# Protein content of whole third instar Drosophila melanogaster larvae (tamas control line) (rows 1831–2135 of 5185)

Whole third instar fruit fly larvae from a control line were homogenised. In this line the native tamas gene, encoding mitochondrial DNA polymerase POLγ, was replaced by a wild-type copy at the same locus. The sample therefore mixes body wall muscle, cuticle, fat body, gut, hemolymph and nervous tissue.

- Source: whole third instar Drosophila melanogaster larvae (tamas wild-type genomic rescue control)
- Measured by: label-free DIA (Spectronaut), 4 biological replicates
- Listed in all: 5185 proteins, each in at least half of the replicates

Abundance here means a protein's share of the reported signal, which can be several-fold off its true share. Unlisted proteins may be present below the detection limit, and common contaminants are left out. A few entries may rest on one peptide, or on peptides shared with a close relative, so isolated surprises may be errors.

DnaJ protein homolog 1 (DnaJ-1): 44 ppm; Glucose-methanol-choline oxidoreductase N-terminal domain-containing protein (Dmel\CG9521): 44 ppm; RE39629p (Dmel\CG7519): 44 ppm; Uncharacterized protein, isoform C (Dmel\CG5001): 44 ppm; 5' nucleotidase B, isoform E (Nt5b): 44 ppm; ATPase ASNA1 homolog (CG1598): 44 ppm; Probable galactose-1-phosphate uridylyltransferase (Galt): 44 ppm; AT27789p (glo): 43 ppm; Phosphatidylserine decarboxylase proenzyme, mitochondrial (Pisd): 43 ppm; 1-acyl-sn-glycerol-3-phosphate acyltransferase (Agpat2): 43 ppm; 3-dehydrosphinganine reductase (Kdsr): 43 ppm; E3 ubiquitin-protein ligase RNF181 homolog (CG7694): 43 ppm; Sulfite oxidase, mitochondrial (shop): 43 ppm; Probable Ufm1-specific protease 2 (Ufsp2): 43 ppm; 3'(2'),5'-bisphosphate nucleotidase 1 (Dmel\CG7789): 43 ppm; Flavin-containing monooxygenase (Fmo2): 43 ppm; Unextended protein (uex): 43 ppm; Thioredoxin reductase-like selenoprotein T homolog CG3887 (SelT): 43 ppm; Glyoxylate reductase/hydroxypyruvate reductase (CCG31673): 43 ppm; Protein sly1 homolog (Slh): 43 ppm; Protein windbeutel (wbl): 43 ppm; EG:BACN32G11.4 protein (Dmel\CG14787): 43 ppm.
NADH dehydrogenase [ubiquinone] iron-sulfur protein 6, mitochondrial (ND-13A): 42 ppm; Gram-negative bacteria-binding protein 3 (GNBP3): 42 ppm; Immediate early response 3-interacting protein 1 (Dmel\CG32069): 42 ppm; Ornithine decarboxylase 2 (Odc2): 42 ppm, detected in 3 of 4; Ras-like protein 1 (Ras85D): 42 ppm; FI02817p (Dmel\CG6583): 42 ppm; Ribokinase (Dmel\CG13369): 42 ppm; Integrin alpha-PS1 (mew): 42 ppm; Calcium/calmodulin-dependent protein kinase type 1 (CaMKI): 42 ppm; Exportin-1 (emb): 42 ppm; Caspar, isoform C (casp): 42 ppm; UDP-glycosyltransferase family 37 member E1 (Ugt37E1): 42 ppm; Biotinidase (Btnd): 42 ppm; Cytochrome b-c1 complex subunit 6 (UQCR-11): 42 ppm; ethanolamine-phosphate cytidylyltransferase (Pect): 42 ppm; Cytidine deaminase (Dmel\CG8353): 42 ppm; GH18955p (BcDNA:GH18955): 42 ppm; Programmed cell death protein 4 (Pdcd4): 42 ppm; Prominin, isoform E (prom): 42 ppm; carboxylesterase (clt): 42 ppm; LP21446p (Dmel\CG18563): 42 ppm; Protein jagunal (jagn): 41 ppm.
Mannose-P-dolichol utilization defect 1 protein homolog (CG3792): 41 ppm; Tweedlebeta (Twdlbeta): 41 ppm; LD25952p (Acbp7): 41 ppm; Sugar phosphate phosphatase (Dmel\CG11474): 41 ppm; Serpin 43Aa (Spn43Aa): 41 ppm; FI18835p1 (Dmel\CG6972): 41 ppm; IP15825p (Stoml2): 41 ppm; Rhodanese domain-containing protein CG4456 (CG4456): 41 ppm; GH17623p (CG3364): 41 ppm; Drebrin-like protein (Abp1): 41 ppm; GH07821p (mRpS22): 41 ppm; Large ribosomal subunit protein bL28m (mRpL28): 41 ppm; Inosine-5'-monophosphate dehydrogenase (ras): 41 ppm; Babos, isoform A (babos): 41 ppm; Casein kinase II subunit beta (CkIIbeta): 41 ppm; Probable cytochrome P450 4d14 (Cyp4d14): 41 ppm; Secretory carrier-associated membrane protein (Scamp): 41 ppm; Eukaryotic translation initiation factor 4C (eIF1A): 41 ppm; Mitogen-activated protein kinase ERK-A (rl): 41 ppm; ADP-ribosylation factor-like protein 8 (Arl8): 41 ppm; Cysteine and histidine-rich domain-containing protein morgana (mora): 41 ppm; Esterase-6 (Est-6): 41 ppm.
Lon protease homolog, mitochondrial (Lon): 41 ppm; CG8997 protein (CT25774): 41 ppm; Lipase (mag): 41 ppm; Calcium/calmodulin-dependent protein kinase type II alpha chain (CaMKII): 41 ppm; MIP03712p (Sclp): 41 ppm; Guanine nucleotide-binding protein subunit beta-1 (Gbeta13F): 41 ppm; E3 ubiquitin-protein ligase Nedd-4 (Nedd4): 41 ppm; Nedd8-conjugating enzyme UbcE2M (UbcE2M): 40 ppm; RE41485p (Dmel\CG17032): 40 ppm; Protein lava lamp (lva): 40 ppm; MMS19 nucleotide excision repair protein (Mms19): 40 ppm; Sarcosine dehydrogenase (Sardh): 40 ppm; Uncharacterized protein, isoform C (BcDNA:RE30346): 40 ppm; Translation initiation factor eIF2B subunit epsilon (eIF2Bepsilon): 40 ppm; Scavenger receptor class B member 1 (emp): 40 ppm; Ciz1 zinc finger protein, isoform A (Ciz1): 40 ppm; FI04421p (Dmel\CG3246): 40 ppm; LD38433p (Dmel\CG5112): 40 ppm; GEO08380p1 (RPA3): 40 ppm; CDK5RAP3 protein homolog (CG30291): 40 ppm; DDRGK domain-containing protein 1 (Ddrgk1): 40 ppm; P24-related-1, isoform A (p24-1): 40 ppm.
RNA helicase (mahe): 40 ppm; Nuclear pore membrane glycoprotein 210 (Gp210): 40 ppm; Intermembrane lipid transfer protein Vps13 (Vps13): 40 ppm; Wing blister, isoform B (wb): 40 ppm; Actin-related protein 2/3 complex subunit 5 (Arpc5): 40 ppm; RE36966p (Dmel\CG7739): 39 ppm; Transport and Golgi organization protein 11 (Tango11): 39 ppm; LD29830p (Srp54): 39 ppm; cGMP-dependent protein kinase, isozyme 2 forms cD4/T1/T3A/T3B (for): 39 ppm; Geranylgeranyl transferase type-2 subunit alpha (RabGGTa): 39 ppm; Splicing factor 3B subunit 6 (Sf3b6): 39 ppm; MIP21654p (BcDNA:RH42907): 39 ppm; diacylglycerol cholinephosphotransferase (bbc): 39 ppm; Cdc42-interacting protein 4, isoform B (Cip4): 39 ppm; Connector of kinase to AP-1, isoform E (Cka): 39 ppm; Membrane-bound acylglycerophosphatidylinositol O-acyltransferase frj (frj): 39 ppm; Pre-mRNA-processing factor 19 (Prp19): 39 ppm; FI16806p1 (Dm_3R:88623): 39 ppm; Chitinase-like protein Idgf5 (Idgf5): 39 ppm; Chromosomal protein D1 (D1): 39 ppm; Polyadenylate-binding protein 2 (Pabp2): 39 ppm; trypsin (yip7): 39 ppm.
Eukaryotic translation initiation factor 5 (eIF5): 39 ppm; Bis(5'-nucleosyl)-tetraphosphatase [asymmetrical] (Datp): 39 ppm; LD04844p (Dmel\CG1572): 39 ppm; 3-oxoacyl-[acyl-carrier-protein] synthase (anon-WO0118547.367): 39 ppm; Trafficking protein particle complex subunit (Bet3): 39 ppm; IP16508p (Dmel\CG10799): 39 ppm; Melanization protease 1 (MP1): 39 ppm; DNA topoisomerase 1 (Top1): 39 ppm; G protein-coupled receptor kinase 2 (Gprk2): 39 ppm; U6 snRNA-associated Sm-like protein LSm7 (LSm7): 39 ppm; Mitochondrial import receptor subunit TOM22 homolog (mge): 39 ppm; Probable cytochrome P450 12e1, mitochondrial (Cyp12e1): 39 ppm; Protein-lysine N-trimethyltransferase SMYD5 (Smyd5): 39 ppm; Probable prefoldin subunit 4 (Pfdn4): 39 ppm; Torsin-like protein (Torsin): 39 ppm; FI14118p (HSPC300): 39 ppm; Phenoloxidase-activating factor 2 (Dmel\CG8586): 39 ppm; DNA replication licensing factor Mcm5 (Mcm5): 39 ppm; GrpE protein homolog, mitochondrial (Roe1): 39 ppm; Large ribosomal subunit protein mL40 (mRpL40): 39 ppm; LEM domain-containing protein Bocksbeutel (bocks): 39 ppm; Armadillo repeat-containing protein 6 homolog (CG5721): 39 ppm.
Dihydroorotate dehydrogenase (quinone), mitochondrial (Dhod): 39 ppm; RE01590p (Dmel\CG13126): 38 ppm; GH07711p (sds22): 38 ppm; Grasp65 (Grasp65): 38 ppm; Very long chain fatty acid elongase 6 (Baldspot): 38 ppm; Equilibrative nucleoside transporter 2, isoform A (Ent2): 38 ppm; LD07162p (vig): 38 ppm; Serine/threonine-protein phosphatase 6 catalytic subunit (PpV): 38 ppm; von Willebrand factor A domain-containing protein 8 (c12.2): 38 ppm; AaRS-interacting multifunctional protein 3 (AIMP3): 38 ppm; palmitoyl-protein hydrolase (CG11935): 38 ppm; Beta-lactamase-like protein 2 homolog (CG12375): 38 ppm; FXNA-like protease (Dmel\CG33012): 38 ppm; IP20469p (Dmel\CG14096): 38 ppm; GH08043p (Dmel\CG3223): 38 ppm; Ecdysone-induced gene 71Ee (Eig71Ee): 38 ppm; Vesicle-associated membrane protein 7 (Vamp7): 38 ppm; Serine/arginine-rich splicing factor x16 (x16): 38 ppm; Venom dipeptidyl peptidase 4 (Dmel\CG11034): 38 ppm; LD21067p (PAPLA1): 38 ppm; RE50040p (Dmel\CG5510): 38 ppm; Coiled-coil-helix-coiled-coil-helix domain containing 2, isoform A (Chchd2): 38 ppm.
Protein DEK (Dek): 38 ppm; GST-containing FLYWCH zinc-finger protein (gfzf): 38 ppm; Lipase domain-containing protein (Dmel\CG10116): 38 ppm; RE07815p (Ugt317A1): 38 ppm; Retinoid-inducible serine carboxypeptidase (hiro): 38 ppm; RE49860p (Daao1): 38 ppm; Sideroflexin-2 (Sfxn2): 38 ppm; GH11385p (Irc): 37 ppm; GH01837p (FOHSDR): 37 ppm; GH09761p (Dmel\CG11892): 37 ppm; GEO08987p1 (Dmel\CG5323): 37 ppm; Nuclear protein localization protein 4 homolog (Npl4): 37 ppm; LP03547p (Srlp): 37 ppm; Mannose-1-phosphate guanylyltransferase catalytic subunit beta (Gmppb): 37 ppm; Ankyrin 2, isoform U (Ank2): 37 ppm; RE28913p (anon2A5): 37 ppm; Peroxin-19 (Pex19): 37 ppm; LD45195p (Non2): 37 ppm; RH02809p (stai): 37 ppm; Hyperkinetic, isoform F (Hk): 37 ppm; ATP-binding cassette sub-family D member 1 (Abcd1): 37 ppm; Probable maleylacetoacetate isomerase 2 (GstZ2): 37 ppm.
Artemis, isoform B (Arts): 37 ppm; Neprilysin-like 10 (Nepl10): 37 ppm; LD45836p (Vps37B): 37 ppm; Protein lin-7 homolog (veli): 37 ppm; SUMO-activating enzyme subunit 1 (Aos1): 37 ppm; DNA-directed RNA polymerases I and III subunit RPAC2 (Polr1D): 37 ppm; Uncharacterized protein, isoform C (Dmel\CG9784): 37 ppm; FI03495p (Tom70): 37 ppm; Hillarin (Hil): 37 ppm; Tetraspanin (Tsp29Fa): 37 ppm; EG:132E8.3 protein (Dmel\CG3719): 37 ppm; Mitochondrial import inner membrane translocase subunit TIM14 (Tim14): 37 ppm; High mobility group protein DSP1 (Dsp1): 37 ppm; Carboxylic ester hydrolase (alpha-Est10): 37 ppm; IP01824p (Tsp42Ek): 37 ppm; COP9 signalosome complex subunit 6 (CSN6): 37 ppm; Mevalonate kinase (Mvk): 37 ppm; Translocase of the inner mitochondrial membrane 17b, isoform A (Tim17b): 36 ppm; small monomeric GTPase (Rab9): 36 ppm; Alpha-amylase A (Amy-p): 36 ppm; CG9135 protein (Dmel\CG9135): 36 ppm; histidine--tRNA ligase (HisRS): 36 ppm.
Acyl-CoA synthetase X1 R (Acsx1R): 36 ppm; ADP-ribosylation factor GTPase-activating protein 1 (ArfGAP1): 36 ppm; Peptide methionine sulfoxide reductase (MsrA): 36 ppm; Ras-related protein Rab (Rab32): 36 ppm; Proteasome inhibitor PI31 subunit (PI31): 36 ppm; Autophagy-related 18a, isoform D (Atg18a): 36 ppm; Protein kinase shaggy (sgg): 36 ppm; Rhomboid-4 (rho-4): 36 ppm; Dynein light chain 1, cytoplasmic (ctp): 36 ppm; Tweedlealpha (Twdlalpha): 36 ppm; Endophilin-A (EndoA): 36 ppm; RNA-binding protein spenito (nito): 36 ppm; Uncharacterized protein, isoform G (Dmel\CG44085): 36 ppm; Adenine phosphoribosyltransferase (Aprt): 36 ppm; Large ribosomal subunit protein mL39 (mRpL39): 36 ppm; SR-CI (Sr-CI): 36 ppm; Protein no-on-transient A (nonA): 36 ppm; Jitterbug, isoform N (jbug): 36 ppm; Uncharacterized protein, isoform E (AAF47782): 36 ppm; Ras-related protein Rab-2 (Rab2): 36 ppm; LP05054p (Dmel\CG3702): 36 ppm; DNA-directed RNA polymerase II subunit RPB3 (Polr2C): 36 ppm.
RNA polymerase II transcriptional coactivator (Ssb-c31a): 36 ppm; GEO10314p1 (Dmel\CG15423): 36 ppm; Trehalose transporter 1 (Tret1): 36 ppm; Ribosome assembly factor mrt4 (RpLP0-like): 36 ppm; Eukaryotic translation initiation factor 6 (eIF6): 36 ppm; Ubiquinone biosynthesis O-methyltransferase, mitochondrial (Coq3): 36 ppm; ER membrane protein complex subunit 4 (EMC4): 36 ppm; Serine protease persephone (psh): 36 ppm; Phosducin-like protein 2 (PhLP2): 36 ppm; DnaJ homolog l(2)tid, mitochondrial (l(2)tid): 35 ppm; MAP/microtubule affinity-regulating kinase 3 (par-1): 35 ppm; Receptor mediated endocytosis 8, isoform B (Rme-8): 35 ppm; Protein lap4 (scrib): 35 ppm; Uncharacterized protein, isoform C (FBpp0071364): 35 ppm; FI03653p (Dmel\CG6230): 35 ppm; carboxylesterase (alpha-Est2): 35 ppm; ER membrane protein complex subunit 3 (EMC3): 35 ppm; Galectin (BcDNA:RE20991): 35 ppm; Chromosome transmission fidelity protein 18 homolog (cutlet): 35 ppm; Integrin beta-PS (mys): 35 ppm; Inositol-1-monophosphatase (cg17026): 35 ppm; CG7953 protein (anon-WO0140519.73): 35 ppm.
Nucleolar protein 56 (Nop56): 35 ppm; Trehalose 6-phosphate phosphatase (Tpp): 35 ppm; Splicing factor U2AF 50 kDa subunit (U2af50): 35 ppm; FI16906p1 (Dmel\CG13177): 35 ppm; LIM and SH3 domain protein Lasp (Lasp): 35 ppm; Large ribosomal subunit protein bL27m (mRpL27): 35 ppm; Gdap1, isoform B (Gdap1): 35 ppm; EG:BACR42I17.2 protein (EG:BACR42I17.2): 35 ppm; Presequence protease, mitochondrial (CG3107): 35 ppm; RE70879p (CG15051): 35 ppm; Ubiquitin-like protein NEDD8 (Nedd8): 35 ppm; Amun, isoform A (Amun): 35 ppm; Paraplegin, isoform A (Spg7): 35 ppm; Endoribonuclease Dcr-2 (Dcr-2): 35 ppm; E3 UFM1-protein ligase 1 homolog (Ufl1): 35 ppm; Nucleolar protein 58 (nop5): 34 ppm; Arylalkylamine N-acetyltransferase-like 2 (AANATL2): 34 ppm; FI07246p (TwdlN): 34 ppm; Putative peptidyl-prolyl cis-trans isomerase dodo (dod): 34 ppm; SD26038p (Sat): 34 ppm; FI02976p (BcDNA:RH10371): 34 ppm; FACT complex subunit spt16 (dre4): 34 ppm.
Nuclear pore complex protein Nup50 (Nup50): 34 ppm; 6-phosphofructo-2-kinase, isoform A (Pfrx): 34 ppm; Uncharacterized protein, isoform A (Bbd): 34 ppm; Eukaryotic translation initiation factor 2A (eIF2A): 34 ppm; non-specific serine/threonine protein kinase (gish): 34 ppm; Uncharacterized protein, isoform B (BcDNA:RE44624): 34 ppm; LD24471p (LD24471): 34 ppm; Hexosyltransferase (beta3GalTII): 34 ppm; Large ribosomal subunit protein uL24m (mRpL24): 34 ppm; Lipid scramblase CLPTM1L (Dmel\CG4332): 34 ppm; SD17025p (Dmel\CG7632): 34 ppm; Jonah 65Aiv (Jon65Aiv): 34 ppm; CG9893 protein (DCTN3-p24): 34 ppm; Nucleolar GTP-binding protein 1 (Non1): 34 ppm; NADPH:adrenodoxin oxidoreductase, mitochondrial (dare): 34 ppm; CLIP domain-containing serine protease (Dmel\CG11313): 34 ppm; Uncharacterized protein, isoform C (BcDNA:RE67729): 34 ppm; Cdc42 homolog (Cdc42): 34 ppm; Glutathione S-transferase D6 (GstD6): 34 ppm; Signal peptidase complex subunit 3 (Spase22-23): 34 ppm; GH04404p3 (Dmel\CG42505): 34 ppm; IP10807p (Dmel\CG15414): 34 ppm.
Calbindin-32 (Cbp53E): 34 ppm; 116 kDa U5 small nuclear ribonucleoprotein component (Dmel\CG4849): 34 ppm; LD05679p (Lipt1): 34 ppm; CG16985 protein (BcDNA:RE30174): 34 ppm; IP04347p (Dmel\CG13403): 34 ppm; Adaptor protein complex 2, mu subunit, isoform A (AP-2mu): 34 ppm; RE26528p (BcDNA:RE26528): 34 ppm; BNIP3, isoform C (BNIP3): 33 ppm; Adult cuticle protein 1 (Acp1): 33 ppm; GH27759p (Dmel\CG1136): 33 ppm; RE31819p (TwdlL): 33 ppm; CG6687 protein (Spn88Eb): 33 ppm; Proteasome assembly chaperone 1 (PSMG1): 33 ppm; UPF0389 protein CG9231 (CG9231): 33 ppm; AP complex subunit sigma (AP-2sigma): 33 ppm; Combover, isoform B (cmb): 33 ppm; Protein dpy-30 homolog (Dpy-30L1): 33 ppm; Protein kish (ksh): 33 ppm; RH72336p (Vps2): 33 ppm.